**Mus musculus Vascular endothelial growth factor receptor 3 (Flt4)**

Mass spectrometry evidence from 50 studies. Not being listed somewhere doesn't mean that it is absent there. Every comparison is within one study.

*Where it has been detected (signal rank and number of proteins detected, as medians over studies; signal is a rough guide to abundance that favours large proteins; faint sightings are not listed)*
kidney glomerulus	rank 780 of 8800 (1 study)
liver endothelial cells	rank 540 of 4100 (1 study)
blood serum	rank 250 of 680 (4 studies, 220 to 310)
blood plasma	rank 270 of 800 (12 studies, middle half 220 to 290)
ascites	rank 370 of 1500 (2 studies, 340 to 400)
liver sinusoidal endothelial cells	rank 2100 of 6500 (1 study)
blood myeloid cells	rank 2100 of 6000 (1 study)
subcutaneous white adipose tissue	rank 2700 of 6100 (1 study)
liver	rank 4100 of 6500 (7 studies, 1600 to 5800)
glomerulus	rank 4100 of 6200 (2 studies, 2200 to 5900)
glomeruli	rank 5100 of 9700 (1 study)
brown adipose tissue	rank 4600 of 7900 (1 study)
subcutaneous adipose tissue	rank 4900 of 8700 (1 study)
visceral adipose tissue	rank 5000 of 8700 (1 study)
lung	rank 5900 of 9700 (1 study)
embryonic fibroblasts	rank 5700 of 8800 (1 study)

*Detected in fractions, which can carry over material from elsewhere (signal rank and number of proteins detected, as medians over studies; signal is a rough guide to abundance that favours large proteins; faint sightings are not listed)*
embryonic fibroblasts, cell surface	rank 80 of 570 (1 study)
blood serum, glycoprotein enrichment	rank 100 of 600 (1 study)
cultured cancer cell lines, extracellular vesicles	rank 360 of 1400 (1 study)
brain endothelial cells, extracellular vesicles	rank 690 of 4900 (1 study)
dermal microvascular endothelial cells, extracellular vesicles	rank 590 of 3300 (1 study)
small intestinal epithelial cells, membranes	rank 1400 of 6400 (1 study)

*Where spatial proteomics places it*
plasma membrane	liver

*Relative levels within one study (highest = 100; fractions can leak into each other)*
subcutaneous white adipose tissue 100, gonadal adipose tissue 43, liver 34, kidney 30, down to stomach 18

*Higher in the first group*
CYLD-deficient vs wild-type, day 4 of reprogramming — mouse embryonic fibroblasts and early iPSC colonies during reprogramming with Yamanaka factors — quantified only in KO day 4 (n=3)
hepatocyte-specific Atg7 knockout vs control — cytoplasmic fraction of livers from 3-month-old C57BL/6 mice — 5x

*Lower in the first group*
DSS colitis day 80 vs healthy — decellularized extracellular matrix of colon from mice — quantified only in healthy (n=5)
day 3 vs day 0 of reprogramming, CYLD-deficient — mouse embryonic fibroblasts and early iPSC colonies during reprogramming with Yamanaka factors — 3x (n=3)
BB94 vs DMSO — conditioned medium of cultured pancreatic cancer cells derived from KPCP mouse tumors — 8x (n=3)
24 h 2D culture of primary hepatocytes vs whole liver — primary hepatocytes isolated from liver of adult male C57BL/6NTac mice and 2D-cultured vs liver of adult male C57BL/6NTac mice — quantified only in Liver (n=8)

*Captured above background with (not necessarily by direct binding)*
FZD4-BioID pull-down vs GFP-BioID pull-down — streptavidin pull-downs of V5-FZD4-BioID from mouse bEnd.3 brain endothelial cells vs streptavidin pull-downs of GFP-BioID from mouse bEnd.3 brain endothelial cells — 4.3x (n=2)

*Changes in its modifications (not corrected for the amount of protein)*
S953 phosphorylation (P35917): 450 mOsm/l medium vs 350 mOsm/l control, both at 37 °C — quiescent primary lung fibroblasts from mice, grown to confluence in culture — 1.9x higher (n=2)
S953 phosphorylation (P35917): 32 °C vs 37 °C, both in 350 mOsm/l medium — quiescent primary lung fibroblasts from mice, grown to confluence in culture — 1.3x higher (n=2)